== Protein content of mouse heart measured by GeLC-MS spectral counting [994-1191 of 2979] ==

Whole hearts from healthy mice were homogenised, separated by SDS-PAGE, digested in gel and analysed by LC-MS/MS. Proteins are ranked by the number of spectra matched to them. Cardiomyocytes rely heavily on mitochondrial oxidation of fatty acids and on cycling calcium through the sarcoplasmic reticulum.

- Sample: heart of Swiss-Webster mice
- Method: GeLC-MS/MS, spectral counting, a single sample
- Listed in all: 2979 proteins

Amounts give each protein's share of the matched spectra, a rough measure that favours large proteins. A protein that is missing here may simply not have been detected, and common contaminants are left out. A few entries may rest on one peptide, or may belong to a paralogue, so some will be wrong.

994. Slc2a4, Solute carrier family 2, facilitated glucose transporter member 4; 210 ppm
995. Eif3i, Eukaryotic translation initiation factor 3 subunit I; 210 ppm
996. Ddx58, Probable ATP-dependent RNA helicase DDX58; 210 ppm
997. Timm50, Mitochondrial import inner membrane translocase subunit TIM50; 200 ppm
998. Pdk1, [Pyruvate dehydrogenase (acetyl-transferring)] kinase isozyme 1, mitochondrial; 200 ppm
999. Rab5b, Ras-related protein Rab-5B; 200 ppm
1000. Ube2n, Ubiquitin-conjugating enzyme E2 N; 200 ppm
1001. Gm10333, Nuclear transport factor 2; 200 ppm
1002. Lman2, Vesicular integral-membrane protein VIP36; 200 ppm
1003. Lace1, Lactation elevated protein 1; 200 ppm
1004. Asrgl1, Isoaspartyl peptidase/L-asparaginase; 200 ppm
1005. Hmox2, Heme oxygenase 2; 200 ppm
1006. Acot7, Cytosolic acyl coenzyme A thioester hydrolase; 200 ppm
1007. Kif5a, Kinesin heavy chain isoform 5A; 200 ppm
1008. Pdia6, Protein disulfide-isomerase A6; 200 ppm
1009. Glrx3, Glutaredoxin-3; 200 ppm
1010. Naalad2, N-acetylated-alpha-linked acidic dipeptidase 2; 200 ppm
1011. Aimp1, Aminoacyl tRNA synthase complex-interacting multifunctional protein 1; 200 ppm
1012. Ddt, D-dopachrome decarboxylase; 200 ppm
1013. Lpp, Lipoma-preferred partner homolog; 200 ppm
1014. Tst, Thiosulfate sulfurtransferase; 200 ppm
1015. Pgp, Glycerol-3-phosphate phosphatase; 200 ppm
1016. Psmc3, 26S proteasome regulatory subunit 6A; 200 ppm
1017. Diap1, Protein diaphanous homolog 1; 200 ppm
1018. Cpt1a, Carnitine O-palmitoyltransferase 1, liver isoform; 200 ppm
1019. Psmd6, 26S proteasome non-ATPase regulatory subunit 6; 200 ppm
1020. Psma3, Proteasome subunit alpha type-3; 200 ppm
1021. Snx2, Sorting nexin-2; 200 ppm
1022. Acy3, N-acyl-aromatic-L-amino acid amidohydrolase (carboxylate-forming); 200 ppm
1023. Wnk1, Serine/threonine-protein kinase WNK1; 200 ppm
1024. Cds2, Phosphatidate cytidylyltransferase 2; 200 ppm
1025. Sod1, Superoxide dismutase [Cu-Zn]; 200 ppm
1026. Ndufv3, NADH dehydrogenase [ubiquinone] flavoprotein 3, mitochondrial; 200 ppm
1027. Aimp2, Aminoacyl tRNA synthase complex-interacting multifunctional protein 2; 200 ppm
1028. Psme2, Proteasome activator complex subunit 2; 200 ppm
1029. Ciapin1, Anamorsin; 200 ppm
1030. Mrpl24, Large ribosomal subunit protein uL24m; 190 ppm
1031. Cox6a2, Cytochrome c oxidase subunit 6A2, mitochondrial; 190 ppm
1032. Cyb5r1, NADH-cytochrome b5 reductase 1; 190 ppm
1033. Stat1, Signal transducer and activator of transcription 1; 190 ppm
1034. Fhod3, FH1/FH2 domain-containing protein 3; 190 ppm
1035. Pak2, Serine/threonine-protein kinase PAK 2; 190 ppm
1036. Rnpep, Aminopeptidase B; 190 ppm
1037. Itpr1, Inositol 1,4,5-trisphosphate-gated calcium channel ITPR1; 190 ppm
1038. Abcf1, ATP-binding cassette sub-family F member 1; 190 ppm
1039. Psma7, Proteasome subunit alpha type-7; 190 ppm
1040. Psmb6, Proteasome subunit beta type-6; 190 ppm
1041. Narg1, NMDA receptor-regulated protein 1; 190 ppm
1042. Chchd2, Coiled-coil-helix-coiled-coil-helix domain-containing protein 2; 190 ppm
1043. Prkcsh, Glucosidase 2 subunit beta; 190 ppm
1044. Lpl, Lipoprotein lipase; 190 ppm
1045. Rpl8, Large ribosomal subunit protein uL2; 190 ppm
1046. Gpd1l, Glycerol-3-phosphate dehydrogenase 1-like protein; 190 ppm
1047. Fam49b, Protein FAM49B; 190 ppm
1048. Frem2, FRAS1-related extracellular matrix protein 2; 190 ppm
1049. Mrps22, Small ribosomal subunit protein mS22; 190 ppm
1050. Scn5a, Sodium channel protein type 5 subunit alpha; 190 ppm
1051. Psmc4, 26S proteasome regulatory subunit 6B; 190 ppm
1052. Nqo2, Ribosyldihydronicotinamide dehydrogenase [quinone]; 190 ppm
1053. Mrpl12, Large ribosomal subunit protein bL12m; 190 ppm
1054. Mepce, 7SK snRNA methylphosphate capping enzyme; 190 ppm
1055. Cul4a, Cullin-4A; 190 ppm
1056. Rab3a, Ras-related protein Rab-3A; 190 ppm
1057. Sgca, Alpha-sarcoglycan; 190 ppm
1058. Impa1, Inositol monophosphatase 1; 190 ppm
1059. Suox, Sulfite oxidase, mitochondrial; 190 ppm
1060. Rab18, Ras-related protein Rab-18; 190 ppm
1061. Rnls, Renalase; 190 ppm
1062. Dhrs7, Dehydrogenase/reductase SDR family member 7; 190 ppm
1063. Ddost, Dolichyl-diphosphooligosaccharide--protein glycosyltransferase 48 kDa subunit; 190 ppm
1064. Mfn2, Mitofusin-2; 190 ppm
1065. Thop1, Thimet oligopeptidase; 190 ppm
1066. Dnajc13, DnaJ (Hsp40) homolog, subfamily C, member 13; 190 ppm
1067. Epb4.1l2, 4.1G protein; 190 ppm
1068. Clptm1, Putative lipid scramblase CLPTM1; 190 ppm
1069. Ube2k, Ubiquitin-conjugating enzyme E2 K; 190 ppm
1070. Serpina3g, Serine protease inhibitor A3G; 190 ppm
1071. Psmd14, 26S proteasome non-ATPase regulatory subunit 14; 180 ppm
1072. Arpc1b, Actin-related protein 2/3 complex subunit 1B; 180 ppm
1073. Mylk, Myosin light chain kinase, smooth muscle; 180 ppm
1074. 9030617O03Rik, UPF0317 protein C14orf159 homolog, mitochondrial; 180 ppm
1075. Acp6, Lysophosphatidic acid phosphatase type 6; 180 ppm
1076. Usp25, Ubiquitin carboxyl-terminal hydrolase 25; 180 ppm
1077. Ppp2r2a, Serine/threonine-protein phosphatase 2A 55 kDa regulatory subunit B alpha isoform; 180 ppm
1078. Ndufab1, Acyl carrier protein, mitochondrial; 180 ppm
1079. Itsn1, Intersectin-1; 180 ppm
1080. Rab6, Ras-related protein Rab-6A; 180 ppm
1081. Echdc2, Enoyl-CoA hydratase domain-containing protein 2, mitochondrial; 180 ppm
1082. Mrpl10, Large ribosomal subunit protein uL10m; 180 ppm
1083. Psmd7, 26S proteasome non-ATPase regulatory subunit 7; 180 ppm
1084. Cndp2, Cytosolic non-specific dipeptidase; 180 ppm
1085. Cygb, Cytoglobin; 180 ppm
1086. Arhgef10l, Rho guanine nucleotide exchange factor 10-like protein; 180 ppm
1087. Mtap7d1, MAP7 domain-containing protein 1; 180 ppm
1088. Sec22b, Vesicle-trafficking protein SEC22b; 180 ppm
1089. Hspb2, Heat shock protein beta-2; 180 ppm
1090. Plcd1, 1-phosphatidylinositol 4,5-bisphosphate phosphodiesterase delta-1; 180 ppm
1091. Rab3b, Ras-related protein Rab-3B; 180 ppm
1092. Psmc1, 26S proteasome regulatory subunit 4; 180 ppm
1093. Dusp3, Dual specificity protein phosphatase 3; 180 ppm
1094. Cul3, Cullin-3; 180 ppm
1095. Oxnad1, Oxidoreductase NAD-binding domain-containing protein 1; 180 ppm
1096. Coq10a, coenzyme Q10 homolog A; 180 ppm
1097. Rab35, Ras-related protein Rab-35; 180 ppm
1098. Usp19, Ubiquitin carboxyl-terminal hydrolase 19; 180 ppm
1099. Pacs1, Phosphofurin acidic cluster sorting protein 1; 180 ppm
1100. Ahnak2, similar to KIAA2019 protein; 180 ppm
1101. Cacybp, Calcyclin-binding protein; 180 ppm
1102. Rras2, Ras-related protein R-Ras2; 180 ppm
1103. Man2c1, Alpha-mannosidase 2C1; 180 ppm
1104. Prkar2a, cAMP-dependent protein kinase type II-alpha regulatory subunit; 180 ppm
1105. Fblim1, Filamin-binding LIM protein 1; 180 ppm
1106. Abcd3, ATP-binding cassette sub-family D member 3; 180 ppm
1107. Slc25a22, Mitochondrial glutamate carrier 1; 180 ppm
1108. Plcg2, 1-phosphatidylinositol 4,5-bisphosphate phosphodiesterase gamma-2; 180 ppm
1109. C330023M02Rik, TPR repeat-containing protein C12orf30 homolog; 180 ppm
1110. Isoc2a, Isochorismatase domain-containing protein 2A; 180 ppm
1111. Nol3, Nucleolar protein 3; 180 ppm
1112. Rpl13a, Large ribosomal subunit protein uL13; 180 ppm
1113. Serbp1, SERPINE1 mRNA-binding protein 1; 180 ppm
1114. Mrpl46, Large ribosomal subunit protein mL46; 180 ppm
1115. Purb, Transcriptional regulator protein Pur-beta; 180 ppm
1116. Atp5d, ATP synthase subunit delta, mitochondrial; 180 ppm
1117. Fech, Ferrochelatase, mitochondrial; 180 ppm
1118. 1810035L17Rik, SRA stem-loop-interacting RNA-binding protein, mitochondrial; 180 ppm
1119. Rab5a, Ras-related protein Rab-5A; 180 ppm
1120. Akr1a4, Alcohol dehydrogenase; 180 ppm
1121. Lpin1, Phosphatidate phosphatase LPIN1; 180 ppm
1122. Chd4, Chromodomain-helicase-DNA-binding protein 4; 180 ppm
1123. Supt5h, Transcription elongation factor SPT5; 180 ppm
1124. Mat2a, S-adenosylmethionine synthase isoform type-2; 180 ppm
1125. Hnrnpab, Heterogeneous nuclear ribonucleoprotein A/B; 180 ppm
1126. Ptcd3, Small ribosomal subunit protein mS39; 170 ppm
1127. Sdr39u1, Epimerase family protein SDR39U1; 170 ppm
1128. Gc, Vitamin D-binding protein; 170 ppm
1129. Hdhd3, Haloacid dehalogenase-like hydrolase domain-containing protein 3; 170 ppm
1130. Atp5j, ATP synthase-coupling factor 6, mitochondrial; 170 ppm
1131. Lclat1, Lysocardiolipin acyltransferase 1; 170 ppm
1132. Prodh, Proline dehydrogenase 1, mitochondrial; 170 ppm
1133. Ptk2, Focal adhesion kinase 1; 170 ppm
1134. Ccdc90b, Coiled-coil domain-containing protein 90B, mitochondrial; 170 ppm
1135. Ppm1a, Protein phosphatase 1A; 170 ppm
1136. Prps1, Ribose-phosphate pyrophosphokinase 1; 170 ppm
1137. Pex19, Peroxisomal biogenesis factor 19; 170 ppm
1138. Mrpl39, Large ribosomal subunit protein mL39; 170 ppm
1139. Gfap, Glial fibrillary acidic protein; 170 ppm
1140. Clpx, ATP-dependent clpX-like chaperone, mitochondrial; 170 ppm
1141. Nfs1, Cysteine desulfurase; 170 ppm
1142. Clasp2, CLIP-associating protein 2; 170 ppm
1143. Mrps2, Small ribosomal subunit protein uS2m; 170 ppm
1144. Cops7a, COP9 signalosome complex subunit 7a; 170 ppm
1145. Nlrx1, NLR family member X1; 170 ppm
1146. Cd81, CD81 antigen; 170 ppm
1147. Ube3c, Ubiquitin-protein ligase E3C; 170 ppm
1148. Lamp1, Lysosome-associated membrane glycoprotein 1; 170 ppm
1149. Armc1, Armadillo repeat-containing protein 1; 170 ppm
1150. LOC100048541, Thioredoxin-related transmembrane protein 2; 170 ppm
1151. Pkn1, Serine/threonine-protein kinase N1; 170 ppm
1152. Vars2, Valine--tRNA ligase, mitochondrial; 170 ppm
1153. IPI00131193, Cytochrome c oxidase subunit 3; 170 ppm
1154. Mrpl1, Large ribosomal subunit protein uL1m; 170 ppm
1155. Txnrd2, Thioredoxin reductase 2, mitochondrial; 170 ppm
1156. Eif3l, Eukaryotic translation initiation factor 3 subunit L; 170 ppm
1157. Arhgef1, Rho guanine nucleotide exchange factor 1; 170 ppm
1158. 2900073G15Rik, myosin light chain, regulatory B-like; 170 ppm
1159. St13, Hsc70-interacting protein; 170 ppm
1160. Arfgef1, Brefeldin A-inhibited guanine nucleotide-exchange protein 1; 170 ppm
1161. Cyb5b, Cytochrome b5 type B; 170 ppm
1162. Tmed10, Transmembrane emp24 domain-containing protein 10; 170 ppm
1163. Dcun1d2, DCN1-like protein 2; 170 ppm
1164. Sec16a, Protein transport protein Sec16A; 170 ppm
1165. Mcee, Methylmalonyl-CoA epimerase, mitochondrial; 170 ppm
1166. Phka1, Phosphorylase b kinase regulatory subunit alpha, skeletal muscle isoform; 170 ppm
1167. Cacna1c, Voltage-dependent L-type calcium channel subunit alpha-1C; 170 ppm
1168. Hdgf, Hepatoma-derived growth factor; 170 ppm
1169. Ftl1, Ferritin light chain 1; 170 ppm
1170. Phyhd1, Phytanoyl-CoA dioxygenase domain-containing protein 1; 170 ppm
1171. Bat1a, Spliceosome RNA helicase Bat1; 170 ppm
1172. Rab3gap1, Rab3 GTPase-activating protein catalytic subunit; 170 ppm
1173. Gnao1, Guanine nucleotide-binding protein G(o) subunit alpha; 170 ppm
1174. Nes, Nestin; 170 ppm
1175. Ppic, Peptidyl-prolyl cis-trans isomerase C; 170 ppm
1176. Wars, Tryptophanyl-tRNA synthetase, cytoplasmic; 170 ppm
1177. Ap2a2, AP-2 complex subunit alpha-2; 170 ppm
1178. Rps10, Small ribosomal subunit protein eS10; 170 ppm
1179. Rplp0, Large ribosomal subunit protein uL10; 170 ppm
1180. Gnb2, Guanine nucleotide-binding protein G(I)/G(S)/G(T) subunit beta-2; 170 ppm
1181. Ttc37, tetratricopeptide repeat domain 37; 170 ppm
1182. Ubr3, E3 ubiquitin-protein ligase UBR3; 170 ppm
1183. Acadsb, Short/branched chain specific acyl-CoA dehydrogenase, mitochondrial; 170 ppm
1184. Dctn2, Dynactin subunit 2; 170 ppm
1185. Pds5a, Sister chromatid cohesion protein PDS5 homolog A; 170 ppm
1186. Cox7a1, Cytochrome c oxidase subunit 7A1, mitochondrial; 170 ppm
1187. Lrba, Lipopolysaccharide-responsive and beige-like anchor protein; 170 ppm
1188. Ppp2r1b, Serine/threonine-protein phosphatase 2A 65 kDa regulatory subunit A beta isoform; 170 ppm
1189. Nagk, N-acetyl-D-glucosamine kinase; 170 ppm
1190. Nid2, Nidogen-2; 170 ppm
1191. Tbca, Tubulin-specific chaperone A; 170 ppm